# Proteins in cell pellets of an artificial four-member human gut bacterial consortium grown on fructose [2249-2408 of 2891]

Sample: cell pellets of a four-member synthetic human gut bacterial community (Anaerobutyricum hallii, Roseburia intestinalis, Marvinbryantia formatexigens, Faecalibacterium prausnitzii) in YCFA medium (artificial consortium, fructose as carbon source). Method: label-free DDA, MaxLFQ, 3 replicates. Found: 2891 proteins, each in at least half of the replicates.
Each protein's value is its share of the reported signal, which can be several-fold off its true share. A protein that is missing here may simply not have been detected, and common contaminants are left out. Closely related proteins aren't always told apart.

| Rank | Gene or accession | Protein name | Matched species | Share (ppm) | Detected in |
| --- | --- | --- | --- | --- | --- |
| 2249 | WP_006858655.1 | transcriptional repressor NrdR |  | 26 | 3/3 |
| 2250 | WP_035394849.1 | glycosyl transferase | Faecalibacterium prausnitzii | 26 | 2/3 |
| 2251 | EET58387.1 | ABC transporter, ATP-binding protein | Marvinbryantia formatexigens | 26 | 2/3 |
| 2252 | EET61445.1 | ABC transporter, ATP-binding protein | Marvinbryantia formatexigens | 26 | 2/3 |
| 2253 | WP_006855521.1 | acetolactate synthase small subunit |  | 26 | 3/3 |
| 2254 | WP_006857225.1 | ABC transporter ATP-binding protein | Roseburia intestinalis | 26 | 3/3 |
| 2255 | EET62469.1 | hypothetical protein BRYFOR_05504 | Marvinbryantia formatexigens | 26 | 2/3 |
| 2256 | WP_006856392.1 | metallophosphoesterase | Roseburia intestinalis | 26 | 3/3 |
| 2257 | WP_005935242.1 | O-acetylhomoserine aminocarboxypropyltransferase/cysteine synthase | Faecalibacterium prausnitzii | 26 | 2/3 |
| 2258 | WP_006856926.1 | hypothetical protein | Roseburia intestinalis | 26 | 3/3 |
| 2259 | EET59887.1 | orotate phosphoribosyltransferase | Marvinbryantia formatexigens | 26 | 3/3 |
| 2260 | WP_006856956.1 | YbjQ family protein | Roseburia intestinalis | 26 | 3/3 |
| 2261 | WP_044999537.1 | ribosome biogenesis GTPase YlqF | Roseburia intestinalis | 26 | 3/3 |
| 2262 | WP_006858027.1 | response regulator |  | 26 | 2/3 |
| 2263 | WP_005934745.1 | helix-turn-helix transcriptional regulator | Faecalibacterium prausnitzii | 26 | 3/3 |
| 2264 | EET60709.1 | BMC domain protein | Marvinbryantia formatexigens | 26 | 3/3 |
| 2265 | EET59147.1 | glycosyl hydrolase family 3 N-terminal domain protein | Marvinbryantia formatexigens | 26 | 3/3 |
| 2266 | WP_005932827.1 | tRNA 2-thiocytidine(32) synthetase TtcA | Faecalibacterium prausnitzii | 26 | 2/3 |
| 2267 | WP_096241400.1 | GTP cyclohydrolase II | Anaerobutyricum hallii | 26 | 2/3 |
| 2268 | WP_005934477.1 | 6-phosphofructokinase | Faecalibacterium prausnitzii | 26 | 2/3 |
| 2269 | WP_005347554.1 | 50S ribosomal protein L30 |  | 25 | 3/3 |
| 2270 | EET61657.1 | 2Fe-2S iron-sulfur cluster binding domain protein | Marvinbryantia formatexigens | 25 | 2/3 |
| 2271 | WP_005931800.1 | tRNA (guanosine(37)-N1)-methyltransferase TrmD | Faecalibacterium prausnitzii | 25 | 2/3 |
| 2272 | WP_082210771.1 | collagen-like protein | Faecalibacterium prausnitzii | 25 | 2/3 |
| 2273 | WP_006857861.1 | 50S ribosomal protein L29 |  | 25 | 3/3 |
| 2274 | WP_006857088.1 | fibronectin type III domain-containing protein | Roseburia intestinalis | 25 | 2/3 |
| 2275 | WP_096240479.1 | phosphoglycerate dehydrogenase |  | 25 | 2/3 |
| 2276 | WP_015560597.1 | Cell division protein FtsI/penicillin-binding protein 2 | Roseburia intestinalis | 25 | 3/3 |
| 2277 | EET58977.1 | 30S ribosomal protein S11 | Marvinbryantia formatexigens | 25 | 3/3 |
| 2278 | WP_118412774.1 | YihA family ribosome biogenesis GTP-binding protein | Roseburia intestinalis | 25 | 2/3 |
| 2279 | WP_005934523.1 | rhodanese-like domain-containing protein | Faecalibacterium prausnitzii | 25 | 3/3 |
| 2280 | WP_006855754.1 | dihydropteroate synthase | Roseburia intestinalis | 25 | 2/3 |
| 2281 | WP_006858703.1 | flagellin | Roseburia intestinalis | 25 | 3/3 |
| 2282 | WP_005932868.1 | ABC-F family ATP-binding cassette domain-containing protein | Faecalibacterium prausnitzii | 25 | 3/3 |
| 2283 | WP_005932875.1 | class I SAM-dependent methyltransferase | Faecalibacterium prausnitzii | 25 | 2/3 |
| 2284 | WP_044998618.1 | GGDEF and EAL domain-containing protein | Roseburia intestinalis | 25 | 3/3 |
| 2285 | WP_005930433.1 | hypothetical protein | Faecalibacterium prausnitzii | 25 | 2/3 |
| 2286 | WP_035394251.1 | cysteine desulfurase, partial | Faecalibacterium prausnitzii | 25 | 2/3 |
| 2287 | EET62500.1 | glutamine--tRNA ligase | Marvinbryantia formatexigens | 25 | 3/3 |
| 2288 | WP_035393680.1 | DNA polymerase I | Faecalibacterium prausnitzii | 25 | 3/3 |
| 2289 | WP_082241395.1 | GntR family transcriptional regulator |  | 25 | 3/3 |
| 2290 | WP_015561231.1 | NAD(+) synthase | Roseburia intestinalis | 25 | 3/3 |
| 2291 | WP_006855664.1 | V-type ATP synthase subunit A | Roseburia intestinalis | 25 | 3/3 |
| 2292 | EET62201.1 | GTP-binding protein TypA | Marvinbryantia formatexigens | 25 | 2/3 |
| 2293 | WP_035393658.1 | RluA family pseudouridine synthase | Faecalibacterium prausnitzii | 25 | 2/3 |
| 2294 | WP_006858986.1 | alpha-amylase | Roseburia intestinalis | 25 | 3/3 |
| 2295 | WP_006858620.1 | magnesium transporter | Roseburia intestinalis | 25 | 3/3 |
| 2296 | WP_006858577.1 | DNA polymerase I | Roseburia intestinalis | 25 | 3/3 |
| 2297 | WP_006858404.1 | acetylglutamate kinase | Roseburia intestinalis | 25 | 2/3 |
| 2298 | WP_096239422.1 | rubrerythrin family protein | Anaerobutyricum hallii | 25 | 2/3 |
| 2299 | WP_006857569.1 | NINE protein | Roseburia intestinalis | 25 | 3/3 |
| 2300 | WP_096240875.1 | preprotein translocase subunit SecA |  | 25 | 3/3 |
| 2301 | EET60608.1 | hypothetical protein BRYFOR_07426 | Marvinbryantia formatexigens | 25 | 2/3 |
| 2302 | WP_005932044.1 | nucleoid-associated protein | Faecalibacterium prausnitzii | 25 | 2/3 |
| 2303 | WP_035393607.1 | hypothetical protein | Faecalibacterium prausnitzii | 24 | 3/3 |
| 2304 | EET61119.1 | 6-phosphofructokinase | Marvinbryantia formatexigens | 24 | 2/3 |
| 2305 | WP_006857940.1 | GNAT family N-acetyltransferase | Roseburia intestinalis | 24 | 3/3 |
| 2306 | WP_005933149.1 | ferric uptake regulator, FUR family | Faecalibacterium prausnitzii | 24 | 2/3 |
| 2307 | WP_006857959.1 | polysaccharide deacetylase family protein | Roseburia intestinalis | 24 | 2/3 |
| 2308 | WP_005935404.1 | twin-arginine translocation signal domain-containing protein | Faecalibacterium prausnitzii | 24 | 2/3 |
| 2309 | WP_006857628.1 | thioredoxin | Roseburia intestinalis | 24 | 3/3 |
| 2310 | WP_006856351.1 | hypothetical protein | Roseburia intestinalis | 24 | 3/3 |
| 2311 | WP_005932887.1 | HD domain-containing protein | Faecalibacterium prausnitzii | 24 | 2/3 |
| 2312 | EET61540.1 | heavy metal-associated domain protein | Marvinbryantia formatexigens | 24 | 3/3 |
| 2313 | WP_006858155.1 | hypothetical protein | Roseburia intestinalis | 24 | 2/3 |
| 2314 | WP_005932859.1 | HAD hydrolase-like protein | Faecalibacterium prausnitzii | 24 | 2/3 |
| 2315 | EET60219.1 | response regulator receiver domain protein | Marvinbryantia formatexigens | 24 | 3/3 |
| 2316 | EET60630.1 | phosphodiesterase family protein | Marvinbryantia formatexigens | 24 | 3/3 |
| 2317 | WP_006856814.1 | DUF1349 domain-containing protein | Roseburia intestinalis | 24 | 2/3 |
| 2318 | WP_035393287.1 | exodeoxyribonuclease III | Faecalibacterium prausnitzii | 24 | 2/3 |
| 2319 | WP_006858277.1 | reducing end xylose-releasing exo-oligoxylanase | Roseburia intestinalis | 24 | 3/3 |
| 2320 | WP_006858183.1 | beta-glucosidase | Roseburia intestinalis | 24 | 3/3 |
| 2321 | WP_096239202.1 | GTP-binding protein |  | 24 | 2/3 |
| 2322 | EET62660.1 | Alpha-L-arabinofuranosidase domain protein | Marvinbryantia formatexigens | 24 | 3/3 |
| 2323 | WP_044998481.1 | pyroglutamyl-peptidase I | Roseburia intestinalis | 24 | 2/3 |
| 2324 | EET60111.1 | ribosomal protein L29 | Marvinbryantia formatexigens | 24 | 3/3 |
| 2325 | WP_005933115.1 | 23S rRNA (pseudouridine(1915)-N(3))-methyltransferase RlmH | Faecalibacterium prausnitzii | 24 | 2/3 |
| 2326 | WP_005935139.1 | hypothetical protein | Faecalibacterium prausnitzii | 24 | 2/3 |
| 2327 | WP_005932337.1 | U32 family peptidase | Faecalibacterium prausnitzii | 24 | 3/3 |
| 2328 | WP_022112671.1 | TIGR00159 family protein | Roseburia intestinalis | 24 | 2/3 |
| 2329 | WP_006855850.1 | ABC transporter ATP-binding protein | Roseburia intestinalis | 24 | 2/3 |
| 2330 | WP_099357177.1 | ABC transporter ATP-binding protein | Faecalibacterium prausnitzii | 24 | 2/3 |
| 2331 | WP_005934242.1 | Gfo/Idh/MocA family oxidoreductase | Faecalibacterium prausnitzii | 24 | 2/3 |
| 2332 | WP_006855295.1 | MarR family transcriptional regulator | Roseburia intestinalis | 24 | 3/3 |
| 2333 | WP_015520749.1 | cell division protein SepF | Roseburia intestinalis | 24 | 2/3 |
| 2334 | WP_134523214.1 | alpha-xylosidase | Roseburia intestinalis | 24 | 3/3 |
| 2335 | WP_005928691.1 | GNAT family N-acetyltransferase | Faecalibacterium prausnitzii | 24 | 2/3 |
| 2336 | WP_005934699.1 | ribulose-phosphate 3-epimerase | Faecalibacterium prausnitzii | 23 | 2/3 |
| 2337 | WP_005934165.1 | divergent PAP2 family protein | Faecalibacterium prausnitzii | 23 | 2/3 |
| 2338 | WP_006858954.1 | hypothetical protein | Roseburia intestinalis | 23 | 3/3 |
| 2339 | WP_096241119.1 | adenylate kinase |  | 23 | 2/3 |
| 2340 | WP_006857655.1 | DNA repair protein RecN | Roseburia intestinalis | 23 | 3/3 |
| 2341 | WP_006858489.1 | FAD-dependent oxidoreductase | Roseburia intestinalis | 23 | 3/3 |
| 2342 | WP_044999450.1 | DUF177 domain-containing protein | Roseburia intestinalis | 23 | 2/3 |
| 2343 | WP_097771968.1 | NAD(+)/NADH kinase | Faecalibacterium prausnitzii | 23 | 2/3 |
| 2344 | WP_022112608.1 | coproporphyrinogen dehydrogenase HemZ | Roseburia intestinalis | 23 | 3/3 |
| 2345 | WP_005935137.1 | glycosyltransferase | Faecalibacterium prausnitzii | 23 | 2/3 |
| 2346 | WP_005932315.1 | magnesium transporter | Faecalibacterium prausnitzii | 23 | 2/3 |
| 2347 | WP_099357287.1 | hypothetical protein | Faecalibacterium prausnitzii | 23 | 2/3 |
| 2348 | WP_006857663.1 | ABC transporter ATP-binding protein | Roseburia intestinalis | 23 | 3/3 |
| 2349 | WP_005350505.1 | BMC domain-containing protein |  | 23 | 2/3 |
| 2350 | WP_035394488.1 | lipase | Faecalibacterium prausnitzii | 23 | 2/3 |
| 2351 | WP_021906679.1 | carbamate kinase |  | 23 | 2/3 |
| 2352 | EET60746.1 | glycosyl hydrolase family 3 N-terminal domain protein | Marvinbryantia formatexigens | 23 | 3/3 |
| 2353 | WP_005930953.1 | DNA recombination protein RmuC | Faecalibacterium prausnitzii | 23 | 2/3 |
| 2354 | EET60581.1 | 2-C-methyl-D-erythritol 4-phosphate cytidylyltransferase | Marvinbryantia formatexigens | 23 | 3/3 |
| 2355 | WP_006855849.1 | ABC transporter permease | Roseburia intestinalis | 23 | 3/3 |
| 2356 | EET58417.1 | DNA-binding protein, YbaB/EbfC family | Marvinbryantia formatexigens | 23 | 3/3 |
| 2357 | WP_006857764.1 | amino acid ABC transporter permease | Roseburia intestinalis | 23 | 2/3 |
| 2358 | WP_044999498.1 | Asp-tRNA(Asn)/Glu-tRNA(Gln) amidotransferase subunit GatA | Roseburia intestinalis | 23 | 3/3 |
| 2359 | WP_015522285.1 | DNA primase | Roseburia intestinalis | 23 | 3/3 |
| 2360 | WP_006856633.1 | DHH family phosphoesterase | Roseburia intestinalis | 23 | 3/3 |
| 2361 | WP_006856037.1 | fibronectin/fibrinogen-binding protein | Roseburia intestinalis | 23 | 3/3 |
| 2362 | WP_134523323.1 | cadmium-translocating P-type ATPase | Roseburia intestinalis | 23 | 3/3 |
| 2363 | WP_021907224.1 | ribosome recycling factor |  | 23 | 2/3 |
| 2364 | WP_005933828.1 | phosphatase | Faecalibacterium prausnitzii | 23 | 2/3 |
| 2365 | WP_035393729.1 | ROK family protein | Faecalibacterium prausnitzii | 22 | 2/3 |
| 2366 | WP_006857201.1 | response regulator | Roseburia intestinalis | 22 | 2/3 |
| 2367 | WP_044998902.1 | histidine phosphatase family protein | Roseburia intestinalis | 22 | 2/3 |
| 2368 | WP_005932776.1 | EF2563 family selenium-dependent molybdenum hydroxylase system protein | Faecalibacterium prausnitzii | 22 | 2/3 |
| 2369 | WP_006856403.1 | UDP-N-acetylmuramoyl-tripeptide--D-alanyl-D-alanine ligase | Roseburia intestinalis | 22 | 2/3 |
| 2370 | WP_005929834.1 | GTP pyrophosphokinase family protein | Faecalibacterium prausnitzii | 22 | 2/3 |
| 2371 | EET60199.1 | hypothetical protein BRYFOR_07759 | Marvinbryantia formatexigens | 22 | 3/3 |
| 2372 | WP_005935348.1 | LacI family transcriptional regulator | Faecalibacterium prausnitzii | 22 | 2/3 |
| 2373 | WP_099357195.1 | response regulator transcription factor | Faecalibacterium prausnitzii | 22 | 2/3 |
| 2374 | EET61536.1 | RNA-binding protein, YhbY family | Marvinbryantia formatexigens | 22 | 3/3 |
| 2375 | WP_005935238.1 | ATP-binding cassette domain-containing protein | Faecalibacterium prausnitzii | 22 | 2/3 |
| 2376 | WP_035393717.1 | helix-turn-helix domain-containing protein | Faecalibacterium prausnitzii | 22 | 2/3 |
| 2377 | WP_005928399.1 | aldo/keto reductase | Faecalibacterium prausnitzii | 22 | 2/3 |
| 2378 | WP_022113273.1 | sugar ABC transporter permease | Roseburia intestinalis | 22 | 2/3 |
| 2379 | EET61115.1 | putative endoribonuclease L-PSP | Marvinbryantia formatexigens | 22 | 3/3 |
| 2380 | WP_006855619.1 | DUF1002 domain-containing protein | Roseburia intestinalis | 22 | 2/3 |
| 2381 | WP_005936540.1 | bifunctional homocysteine S-methyltransferase/methylenetetrahydrofolate reductase | Faecalibacterium prausnitzii | 22 | 3/3 |
| 2382 | WP_006858826.1 | hypothetical protein | Roseburia intestinalis | 22 | 3/3 |
| 2383 | WP_005932392.1 | DUF2500 domain-containing protein | Faecalibacterium prausnitzii | 22 | 2/3 |
| 2384 | WP_044999515.1 | hypothetical protein | Roseburia intestinalis | 22 | 2/3 |
| 2385 | WP_015520269.1 | GerMN domain-containing protein | Roseburia intestinalis | 22 | 2/3 |
| 2386 | WP_006857064.1 | deoxyribonuclease IV | Roseburia intestinalis | 22 | 2/3 |
| 2387 | WP_006857495.1 | flagellar protein export ATPase FliI | Roseburia intestinalis | 22 | 2/3 |
| 2388 | EET61436.1 | GHMP kinase, N-terminal domain protein | Marvinbryantia formatexigens | 22 | 3/3 |
| 2389 | WP_006859692.1 | SMI1/KNR4 family protein | Roseburia intestinalis | 22 | 3/3 |
| 2390 | WP_005928732.1 | cadmium-translocating P-type ATPase | Faecalibacterium prausnitzii | 22 | 2/3 |
| 2391 | WP_005928624.1 | helix-turn-helix domain-containing protein | Faecalibacterium prausnitzii | 22 | 3/3 |
| 2392 | WP_021908208.1 | 4Fe-4S dicluster domain-containing protein | Anaerobutyricum hallii | 22 | 2/3 |
| 2393 | WP_005348434.1 | HU family DNA-binding protein |  | 22 | 2/3 |
| 2394 | WP_096241283.1 | phosphate acetyltransferase | Anaerobutyricum hallii | 22 | 2/3 |
| 2395 | EET60133.1 | valine--tRNA ligase | Marvinbryantia formatexigens | 21 | 3/3 |
| 2396 | WP_006857742.1 | tRNA uridine-5-carboxymethylaminomethyl(34) synthesis GTPase MnmE | Roseburia intestinalis | 21 | 2/3 |
| 2397 | WP_006857414.1 | beta-glucosidase BglX | Roseburia intestinalis | 21 | 3/3 |
| 2398 | WP_006857822.1 | DUF2974 domain-containing protein | Roseburia intestinalis | 21 | 2/3 |
| 2399 | WP_006855873.1 | hypothetical protein | Roseburia intestinalis | 21 | 3/3 |
| 2400 | EET62667.1 | RNA polymerase factor sigma-70 | Marvinbryantia formatexigens | 21 | 2/3 |
| 2401 | WP_099357226.1 | S-layer homology domain-containing protein | Faecalibacterium prausnitzii | 21 | 2/3 |
| 2402 | WP_006858265.1 | DUF4981 domain-containing protein | Roseburia intestinalis | 21 | 3/3 |
| 2403 | CS1D02G101600.1 |  |  | 21 | 3/3 |
| 2404 | EET59256.1 | glycogen/starch synthase, ADP-glucose type | Marvinbryantia formatexigens | 21 | 2/3 |
| 2405 | WP_005931157.1 | ArsC family transcriptional regulator | Faecalibacterium prausnitzii | 21 | 3/3 |
| 2406 | WP_006856289.1 | UDP-N-acetylglucosamine 1-carboxyvinyltransferase | Roseburia intestinalis | 21 | 3/3 |
| 2407 | WP_005935280.1 | NCS2 family permease | Faecalibacterium prausnitzii | 21 | 2/3 |
| 2408 | WP_035394050.1 | oleate hydratase | Faecalibacterium prausnitzii | 21 | 2/3 |